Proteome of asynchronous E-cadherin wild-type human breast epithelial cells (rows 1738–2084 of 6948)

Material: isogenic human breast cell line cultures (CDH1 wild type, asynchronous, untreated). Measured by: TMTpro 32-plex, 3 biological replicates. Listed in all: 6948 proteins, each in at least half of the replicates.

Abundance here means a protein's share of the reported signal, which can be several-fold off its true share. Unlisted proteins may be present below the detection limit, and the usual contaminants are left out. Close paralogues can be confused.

| Gene | Description | Share (ppm) |
| --- | --- | --- |
| HMGA2 | High mobility group protein HMGI-C | 190 |
| GPT2 | Alanine aminotransferase 2 | 190 |
| PTK2 | Focal adhesion kinase 1 | 190 |
| CEP170B | Centrosomal protein of 170 kDa protein B | 190 |
| CTTNBP2NL | CTTNBP2 N-terminal-like protein | 190 |
| CDC73 | Parafibromin | 190 |
| PIKFYVE | 1-phosphatidylinositol 3-phosphate 5-kinase | 190 |
| PDE4DIP | Myomegalin | 190 |
| GON7 | EKC/KEOPS complex subunit GON7 | 190 |
| SMARCA4 | SWI/SNF-related matrix-associated actin-dependent regulator of chromatin subfamily A member 4 | 190 |
| SLC1A5 | Neutral amino acid transporter B(0) | 190 |
| RRP7A | Ribosomal RNA-processing protein 7 homolog A | 190 |
| RPRD1B | Regulation of nuclear pre-mRNA domain-containing protein 1B | 190 |
| TM9SF2 | Transmembrane 9 superfamily member 2 | 190 |
| PSMB4 | Proteasome subunit beta type-4 | 190 |
| CSTF3 | Cleavage stimulation factor subunit 3 | 190 |
| MPHOSPH10 | U3 small nucleolar ribonucleoprotein protein MPP10 | 190 |
| CRKL | Crk-like protein | 190 |
| DNAJC2 | DnaJ homolog subfamily C member 2 | 190 |
| AIDA | Axin interactor, dorsalization-associated protein | 190 |
| ITGAV | Integrin alpha-V | 190 |
| CASK | Peripheral plasma membrane protein CASK | 190 |
| FLOT2 | Flotillin-2 | 190 |
| TPM4 | Tropomyosin alpha-4 chain | 180 |
| SMC6 | Structural maintenance of chromosomes protein 6 | 180 |
| CPT1A | Carnitine O-palmitoyltransferase 1, liver isoform | 180 |
| ETFB | Electron transfer flavoprotein subunit beta | 180 |
| PLD2 | Phospholipase D2 | 180 |
| CRYBG3 | Very large A-kinase anchor protein | 180 |
| VDAC3 | Non-selective voltage-gated ion channel VDAC3 | 180 |
| CFAP298 | Cilia- and flagella-associated protein 298 | 180 |
| CHAMP1 | Chromosome alignment-maintaining phosphoprotein 1 | 180 |
| GSK3B | Glycogen synthase kinase-3 beta | 180 |
| PKP3 | Plakophilin-3 | 180 |
| RAP1B | Ras-related protein Rap-1b | 180 |
| PPIL4 | Peptidyl-prolyl cis-trans isomerase-like 4 | 180 |
| SDCBP | Syntenin-1 | 180 |
| DDX31 | ATP-dependent DNA helicase DDX31 | 180 |
| HEBP2 | Heme-binding protein 2 | 180 |
| PFKFB2 | 6-phosphofructo-2-kinase/fructose-2,6-bisphosphatase 2 | 180 |
| TDRD7 | Tudor domain-containing protein 7 | 180 |
| ACSF2 | Medium-chain acyl-CoA ligase ACSF2, mitochondrial | 180 |
| GPS1 | COP9 signalosome complex subunit 1 | 180 |
| OSBPL9 | Oxysterol-binding protein-related protein 9 | 180 |
| EIF2B1 | Translation initiation factor eIF2B subunit alpha | 180 |
| IVD | Isovaleryl-CoA dehydrogenase, mitochondrial | 180 |
| MIPEP | Mitochondrial intermediate peptidase | 180 |
| SMTN | Smoothelin | 180 |
| FAM114A1 | Protein NOXP20 | 180 |
| SERPINB8 | Serpin B8 | 180 |
| NPLOC4 | Nuclear protein localization protein 4 homolog | 180 |
| NUDT5 | ADP-sugar pyrophosphatase | 180 |
| TSN | Translin | 180 |
| LAMTOR1 | Ragulator complex protein LAMTOR1 | 180 |
| MMUT | Methylmalonyl-CoA mutase, mitochondrial | 180 |
| BABAM2 | BRISC and BRCA1-A complex member 2 | 180 |
| AATF | Protein AATF | 180 |
| CCNK | Cyclin-K | 180 |
| RPS18 | Small ribosomal subunit protein uS13 | 180 |
| OGA | Protein O-GlcNAcase | 180 |
| NBN | Nibrin | 180 |
| DEK | Protein DEK | 180 |
| CLASP1 | CLIP-associating protein 1 | 180 |
| RAP1A | Ras-related protein Rap-1A | 180 |
| NEDD4L | E3 ubiquitin-protein ligase NEDD4-like | 180 |
| HNRNPA2B1 | Heterogeneous nuclear ribonucleoproteins A2/B1 | 180 |
| ALYREF | THO complex subunit 4 | 180 |
| PSMA3 | Proteasome subunit alpha type-3 | 180 |
| PPP4C | Serine/threonine-protein phosphatase 4 catalytic subunit | 180 |
| SWAP70 | Switch-associated protein 70 | 180 |
| THADA | tRNA (32-2'-O)-methyltransferase regulator THADA | 180 |
| POGZ | Pogo transposable element with ZNF domain | 180 |
| PPP1R8 | Nuclear inhibitor of protein phosphatase 1 | 180 |
| ANP32A | Acidic leucine-rich nuclear phosphoprotein 32 family member A | 180 |
| MRPL12 | Large ribosomal subunit protein bL12m | 180 |
| ECH1 | Delta(3,5)-Delta(2,4)-dienoyl-CoA isomerase, mitochondrial | 180 |
| TASOR | Protein TASOR | 180 |
| EXOC1 | Exocyst complex component 1 | 180 |
| COG3 | Conserved oligomeric Golgi complex subunit 3 | 180 |
| RMDN1 | Regulator of microtubule dynamics protein 1 | 180 |
| TKFC | Triokinase/FMN cyclase | 180 |
| DDX41 | Probable ATP-dependent RNA helicase DDX41 | 180 |
| EXOC8 | Exocyst complex component 8 | 180 |
| TBCA | Tubulin-specific chaperone A | 180 |
| LIG3 | DNA ligase 3 | 180 |
| GATAD2B | Transcriptional repressor p66-beta | 180 |
| ERMP1 | Endoplasmic reticulum metallopeptidase 1 | 180 |
| BCR | Breakpoint cluster region protein | 180 |
| COL17A1 | Collagen alpha-1(XVII) chain | 180 |
| PPIH | Peptidyl-prolyl cis-trans isomerase H | 180 |
| PEX3 | Peroxisomal biogenesis factor 3 | 180 |
| MRPS35 | Small ribosomal subunit protein mS35 | 180 |
| MTPAP | Poly(A) RNA polymerase, mitochondrial | 180 |
| SEC13 | Protein SEC13 homolog | 180 |
| FARSA | Phenylalanine--tRNA ligase alpha subunit | 180 |
| JPT1 | Jupiter microtubule associated homolog 1 | 180 |
| SRC | Proto-oncogene tyrosine-protein kinase Src | 180 |
| ACO1 | Cytoplasmic aconitate hydratase | 180 |
| ZFC3H1 | Zinc finger C3H1 domain-containing protein | 180 |
| WBP11 | WW domain-binding protein 11 | 180 |
| TARS2 | Threonine--tRNA ligase, mitochondrial | 180 |
| INTS4 | Integrator complex subunit 4 | 180 |
| DVL1 | Segment polarity protein dishevelled homolog DVL-1 | 180 |
| EHHADH | Peroxisomal bifunctional enzyme | 180 |
| HERC1 | Probable E3 ubiquitin-protein ligase HERC1 | 180 |
| SEPTIN6 | Septin-6 | 180 |
| LARS2 | Leucine--tRNA ligase, mitochondrial | 180 |
| ELAVL1 | ELAV-like protein 1 | 180 |
| SEC24B | Protein transport protein Sec24B | 180 |
| SMYD2 | N-lysine methyltransferase SMYD2 | 180 |
| HNRNPH1 | Heterogeneous nuclear ribonucleoprotein H | 180 |
| TMF1 | TATA element modulatory factor | 180 |
| AKAP8L | A-kinase anchor protein 8-like | 180 |
| NUDT12 | NAD-capped RNA hydrolase NUDT12 | 180 |
| MESD | LRP chaperone MESD | 180 |
| TAP2 | Antigen peptide transporter 2 | 180 |
| P4HA2 | Prolyl 4-hydroxylase subunit alpha-2 | 180 |
| RPL13 | Large ribosomal subunit protein eL13 | 180 |
| SEPTIN11 | Septin-11 | 180 |
| OPTN | Optineurin | 180 |
| RPL22 | Large ribosomal subunit protein eL22 | 180 |
| CSNK1A1 | Casein kinase I isoform alpha | 180 |
| IFIT5 | Interferon-induced protein with tetratricopeptide repeats 5 | 180 |
| SNX5 | Sorting nexin-5 | 180 |
| RBM4 | RNA-binding protein 4 | 180 |
| SNX4 | Sorting nexin-4 | 180 |
| ARL6IP4 | ADP-ribosylation factor-like protein 6-interacting protein 4 | 180 |
| PUM3 | Pumilio homolog 3 | 180 |
| MTRR | Methionine synthase reductase | 180 |
| GPATCH4 | G patch domain-containing protein 4 | 180 |
| NUP62 | Nuclear pore glycoprotein p62 | 180 |
| RFX5 | DNA-binding protein RFX5 | 180 |
| FANCD2 | Fanconi anemia group D2 protein | 180 |
| DLD | Dihydrolipoyl dehydrogenase, mitochondrial | 180 |
| SPART | Spartin | 180 |
| ALDH3A1 | Aldehyde dehydrogenase, dimeric NADP-preferring | 180 |
| MOV10 | Helicase MOV-10 | 180 |
| SHC1 | SHC-transforming protein 1 | 180 |
| RPS15A | Small ribosomal subunit protein uS8 | 180 |
| FAF1 | FAS-associated factor 1 | 180 |
| VPS50 | Syndetin | 180 |
| TGOLN2 | Trans-Golgi network integral membrane protein 2 | 180 |
| GTF2E1 | General transcription factor IIE subunit 1 | 180 |
| PRORP | Mitochondrial ribonuclease P catalytic subunit | 180 |
| OSTC | Oligosaccharyltransferase complex subunit OSTC | 180 |
| PRDX4 | Peroxiredoxin-4 | 180 |
| NENF | Neudesin | 170 |
| DLG5 | Disks large homolog 5 | 170 |
| CAMK2D | Calcium/calmodulin-dependent protein kinase type II subunit delta | 170 |
| APRT | Adenine phosphoribosyltransferase | 170 |
| RAB35 | Ras-related protein Rab-35 | 170 |
| TOMM34 | Mitochondrial import receptor subunit TOM34 | 170 |
| SF3A2 | Splicing factor 3A subunit 2 | 170 |
| ASNS | Asparagine synthetase [glutamine-hydrolyzing] | 170 |
| DSG3 | Desmoglein-3 | 170 |
| ACOT9 | Acyl-coenzyme A thioesterase 9, mitochondrial | 170 |
| ARK2N | Protein ARK2N | 170 |
| MRPL44 | Large ribosomal subunit protein mL44 | 170 |
| ARL3 | ADP-ribosylation factor-like protein 3 | 170 |
| ATAD3B | ATPase family AAA domain-containing protein 3B | 170 |
| SPAG1 | Sperm-associated antigen 1 | 170 |
| SEPTIN8 | Septin-8 | 170 |
| NDUFA9 | NADH dehydrogenase [ubiquinone] 1 alpha subcomplex subunit 9, mitochondrial | 170 |
| NCOA3 | Nuclear receptor coactivator 3 | 170 |
| COPS6 | COP9 signalosome complex subunit 6 | 170 |
| NUCB1 | Nucleobindin-1 | 170 |
| WDR77 | Methylosome protein WDR77 | 170 |
| TRIM33 | E3 ubiquitin-protein ligase TRIM33 | 170 |
| CHM | Rab proteins geranylgeranyltransferase component A 1 | 170 |
| MYCBP | c-Myc-binding protein | 170 |
| TTLL12 | Tubulin--tyrosine ligase-like protein 12 | 170 |
| LGALS3BP | Galectin-3-binding protein | 170 |
| DCP1A | mRNA-decapping enzyme 1A | 170 |
| ATXN2 | Ataxin-2 | 170 |
| CDC27 | Cell division cycle protein 27 homolog | 170 |
| PPIC | Peptidyl-prolyl cis-trans isomerase C | 170 |
| ATP6V1B2 | V-type proton ATPase subunit B, brain isoform | 170 |
| WDR75 | WD repeat-containing protein 75 | 170 |
| ACOT11 | Acyl-coenzyme A thioesterase 11 | 170 |
| NUB1 | NEDD8 ultimate buster 1 | 170 |
| CPSF3 | Cleavage and polyadenylation specificity factor subunit 3 | 170 |
| LRWD1 | Leucine-rich repeat and WD repeat-containing protein 1 | 170 |
| CHD3 | Chromodomain-helicase-DNA-binding protein 3 | 170 |
| MACROH2A2 | Core histone macro-H2A.2 | 170 |
| SLC25A11 | Mitochondrial 2-oxoglutarate/malate carrier protein | 170 |
| PHGDH | D-3-phosphoglycerate dehydrogenase | 170 |
| CD44 | CD44 antigen | 170 |
| TFB2M | Dimethyladenosine transferase 2, mitochondrial | 170 |
| CTCF | Transcriptional repressor CTCF | 170 |
| PDCD6 | Programmed cell death protein 6 | 170 |
| GMPR2 | GMP reductase 2 | 170 |
| OCRL | Inositol polyphosphate 5-phosphatase OCRL | 170 |
| UTP6 | U3 small nucleolar RNA-associated protein 6 homolog | 170 |
| UBR7 | Putative E3 ubiquitin-protein ligase UBR7 | 170 |
| TSG101 | Tumor susceptibility gene 101 protein | 170 |
| HNRNPDL | Heterogeneous nuclear ribonucleoprotein D-like | 170 |
| EDC3 | Enhancer of mRNA-decapping protein 3 | 170 |
| ISOC1 | Isochorismatase domain-containing protein 1 | 170 |
| SLC12A4 | Solute carrier family 12 member 4 | 170 |
| PREB | Guanine nucleotide-exchange factor SEC12 | 170 |
| RALGAPA1 | Ral GTPase-activating protein subunit alpha-1 | 170 |
| LASP1 | LIM and SH3 domain protein 1 | 170 |
| KYAT3 | Kynurenine--oxoglutarate transaminase 3 | 170 |
| ERCC3 | General transcription and DNA repair factor IIH helicase/translocase subunit XPB | 170 |
| TMEM205 | Transmembrane protein 205 | 170 |
| RIC8A | Chaperone Ric-8A | 170 |
| DHX38 | Pre-mRNA-splicing factor ATP-dependent RNA helicase PRP16 | 170 |
| METTL15 | 12S rRNA N(4)-cytidine methyltransferase METTL15 | 170 |
| OSBPL8 | Oxysterol-binding protein-related protein 8 | 170 |
| HEXB | Beta-hexosaminidase subunit beta | 170 |
| ZGPAT | Zinc finger CCCH-type with G patch domain-containing protein | 170 |
| PICALM | Phosphatidylinositol-binding clathrin assembly protein | 170 |
| ERCC6 | DNA excision repair protein ERCC-6 | 170 |
| DENND4C | DENN domain-containing protein 4C | 170 |
| CDC16 | Cell division cycle protein 16 homolog | 170 |
| UTP4 | U3 small nucleolar RNA-associated protein 4 homolog | 170 |
| B4GALT1 | Beta-1,4-galactosyltransferase 1 | 170 |
| PPP6R1 | Serine/threonine-protein phosphatase 6 regulatory subunit 1 | 170 |
| MLH1 | DNA mismatch repair protein Mlh1 | 170 |
| GATAD2A | Transcriptional repressor p66-alpha | 170 |
| LZTFL1 | Leucine zipper transcription factor-like protein 1 | 170 |
| EXOSC7 | Exosome complex component RRP42 | 170 |
| DCTD | Deoxycytidylate deaminase | 170 |
| MON2 | Protein MON2 homolog | 170 |
| ACAP2 | Arf-GAP with coiled-coil, ANK repeat and PH domain-containing protein 2 | 170 |
| CYB5R1 | NADH-cytochrome b5 reductase 1 | 170 |
| TRAM1 | Translocating chain-associated membrane protein 1 | 170 |
| UBE3C | Ubiquitin-protein ligase E3C | 170 |
| SRSF1 | Serine/arginine-rich splicing factor 1 | 170 |
| POU2F1 | POU domain, class 2, transcription factor 1 | 170 |
| APTX | Aprataxin | 170 |
| COPS2 | COP9 signalosome complex subunit 2 | 170 |
| KNTC1 | Kinetochore-associated protein 1 | 170 |
| EEF1E1 | Eukaryotic translation elongation factor 1 epsilon-1 | 170 |
| GEMIN4 | Gem-associated protein 4 | 170 |
| SRP14 | Signal recognition particle 14 kDa protein | 170 |
| TIMM23 | Mitochondrial import inner membrane translocase subunit Tim23 | 170 |
| VPS35L | VPS35 endosomal protein-sorting factor-like | 170 |
| CWC27 | Spliceosome-associated protein CWC27 homolog | 170 |
| UFD1 | Ubiquitin recognition factor in ER-associated degradation protein 1 | 170 |
| MIDEAS | Mitotic deacetylase-associated SANT domain protein | 170 |
| DDX39B | Spliceosome RNA helicase DDX39B | 170 |
| IRGQ | Immunity-related GTPase family Q protein | 170 |
| GNPNAT1 | Glucosamine 6-phosphate N-acetyltransferase | 170 |
| PPP3CA | Protein phosphatase 3 catalytic subunit alpha | 170 |
| HELZ2 | 3'-5' exoribonuclease HELZ2 | 170 |
| PIN1 | Peptidyl-prolyl cis-trans isomerase NIMA-interacting 1 | 170 |
| RBM19 | Probable RNA-binding protein 19 | 170 |
| DCUN1D1 | DCN1-like protein 1 | 170 |
| IGF2BP2 | Insulin-like growth factor 2 mRNA-binding protein 2 | 170 |
| NUCB2 | Nucleobindin-2 | 170 |
| FAM162A | Protein FAM162A | 170 |
| PPP1R13L | RelA-associated inhibitor | 170 |
| MRPS25 | Small ribosomal subunit protein mS25 | 170 |
| RASA1 | Ras GTPase-activating protein 1 | 170 |
| METTL16 | RNA N(6)-adenosine-methyltransferase METTL16 | 170 |
| RPS6KA3 | Ribosomal protein S6 kinase alpha-3 | 170 |
| RPL14 | Large ribosomal subunit protein eL14 | 170 |
| VRK2 | Serine/threonine-protein kinase VRK2 | 170 |
| CA2 | Carbonic anhydrase 2 | 170 |
| CYCS | Cytochrome c | 170 |
| TPM1 | Tropomyosin alpha-1 chain | 170 |
| GALNT3 | Polypeptide N-acetylgalactosaminyltransferase 3 | 170 |
| SAR1A | Small COPII coat GTPase SAR1A | 170 |
| ZFP36L2 | mRNA decay activator protein ZFP36L2 | 170 |
| TGM2 | Protein-glutamine gamma-glutamyltransferase 2 | 170 |
| SEPHS1 | Selenide, water dikinase 1 | 170 |
| U2AF1 | Splicing factor U2AF 35 kDa subunit | 170 |
| SP1 | Transcription factor Sp1 | 170 |
| NUDCD2 | NudC domain-containing protein 2 | 170 |
| LAMA5 | Laminin subunit alpha-5 | 170 |
| TRMT5 | tRNA (guanine(37)-N(1))-methyltransferase | 170 |
| VPS16 | Vacuolar protein sorting-associated protein 16 homolog | 170 |
| BABAM1 | BRISC and BRCA1-A complex member 1 | 170 |
| PPP1R18 | Phostensin | 170 |
| DLGAP5 | Disks large-associated protein 5 | 170 |
| RB1 | Retinoblastoma-associated protein | 170 |
| TUBGCP2 | Gamma-tubulin complex component 2 | 170 |
| SP100 | Nuclear autoantigen Sp-100 | 170 |
| FOXK2 | Forkhead box protein K2 | 170 |
| HTATSF1 | 17S U2 SnRNP complex component HTATSF1 | 170 |
| KIDINS220 | Kinase D-interacting substrate of 220 kDa | 160 |
| CCDC43 | Coiled-coil domain-containing protein 43 | 160 |
| GABPA | GA-binding protein alpha chain | 160 |
| CASP4 | Caspase-4 | 160 |
| MRPL9 | Large ribosomal subunit protein bL9m | 160 |
| RMDN3 | Regulator of microtubule dynamics protein 3 | 160 |
| TUBGCP3 | Gamma-tubulin complex component 3 | 160 |
| DDI2 | Protein DDI1 homolog 2 | 160 |
| RBM6 | RNA-binding protein 6 | 160 |
| CCDC6 | Coiled-coil domain-containing protein 6 | 160 |
| SSR1 | Translocon-associated protein subunit alpha | 160 |
| EHMT1 | Histone-lysine N-methyltransferase EHMT1 | 160 |
| NOL9 | Polynucleotide 5'-hydroxyl-kinase NOL9 | 160 |
| GNL3L | Guanine nucleotide-binding protein-like 3-like protein | 160 |
| MSI2 | RNA-binding protein Musashi homolog 2 | 160 |
| CPSF7 | Cleavage and polyadenylation specificity factor subunit 7 | 160 |
| ERLIN1 | Erlin-1 | 160 |
| EHBP1L1 | EH domain-binding protein 1-like protein 1 | 160 |
| RELCH | RAB11-binding protein RELCH | 160 |
| TRA2B | Transformer-2 protein homolog beta | 160 |
| UQCRB | Cytochrome b-c1 complex subunit 7 | 160 |
| STMN1 | Stathmin | 160 |
| LNPEP | Leucyl-cystinyl aminopeptidase | 160 |
| CCDC93 | Coiled-coil domain-containing protein 93 | 160 |
| TELO2 | Telomere length regulation protein TEL2 homolog | 160 |
| CBX1 | Chromobox protein homolog 1 | 160 |
| VPS13A | Intermembrane lipid transfer protein VPS13A | 160 |
| NDUFS6 | NADH dehydrogenase [ubiquinone] iron-sulfur protein 6, mitochondrial | 160 |
| PUDP | Pseudouridine-5'-phosphatase | 160 |
| PRDX2 | Peroxiredoxin-2 | 160 |
| HADH | Hydroxyacyl-coenzyme A dehydrogenase, mitochondrial | 160 |
| MGME1 | Mitochondrial genome maintenance exonuclease 1 | 160 |
| TCEAL3 | Transcription elongation factor A protein-like 3 | 160 |
| VASP | Vasodilator-stimulated phosphoprotein | 160 |
| ATP6V0D1 | V-type proton ATPase subunit d 1 | 160 |
| CHD1L | Chromodomain-helicase-DNA-binding protein 1-like | 160 |
| KNOP1 | Lysine-rich nucleolar protein 1 | 160 |
| PPP2R2A | Serine/threonine-protein phosphatase 2A 55 kDa regulatory subunit B alpha isoform | 160 |
| RPUSD2 | Pseudouridylate synthase RPUSD2 | 160 |
| TATDN1 | Deoxyribonuclease TATDN1 | 160 |
| RPRD1A | Regulation of nuclear pre-mRNA domain-containing protein 1A | 160 |
| NR3C1 | Glucocorticoid receptor | 160 |
| NTPCR | Cancer-related nucleoside-triphosphatase | 160 |
| ARID1B | AT-rich interactive domain-containing protein 1B | 160 |
| PFDN6 | Prefoldin subunit 6 | 160 |
| MT-CO2 | Cytochrome c oxidase subunit 2 | 160 |
| FBXL18 | F-box/LRR-repeat protein 18 | 160 |
| NEK7 | Serine/threonine-protein kinase Nek7 | 160 |
| MISP | Mitotic interactor and substrate of PLK1 | 160 |
| KMT2A | Histone-lysine N-methyltransferase 2A | 160 |
| VAC14 | Protein VAC14 homolog | 160 |
| CCDC88A | Girdin | 160 |
| HSPA14 | Heat shock 70 kDa protein 14 | 160 |
| ZC3H18 | Zinc finger CCCH domain-containing protein 18 | 160 |
| ATP5PO | ATP synthase peripheral stalk subunit OSCP, mitochondrial | 160 |
| VPS39 | Vam6/Vps39-like protein | 160 |
| FGD4 | FYVE, RhoGEF and PH domain-containing protein 4 | 160 |
| LSM4 | U6 snRNA-associated Sm-like protein LSm4 | 160 |
| WDR70 | WD repeat-containing protein 70 | 160 |
| FKBP8 | Peptidyl-prolyl cis-trans isomerase FKBP8 | 160 |
| NDRG1 | Protein NDRG1 | 160 |
| RAB10 | Ras-related protein Rab-10 | 160 |
| DBI | Acyl-CoA-binding protein | 160 |
| STXBP1 | Syntaxin-binding protein 1 | 160 |
| MMS22L | Protein MMS22-like | 160 |
| MRPL50 | Large ribosomal subunit protein mL50 | 160 |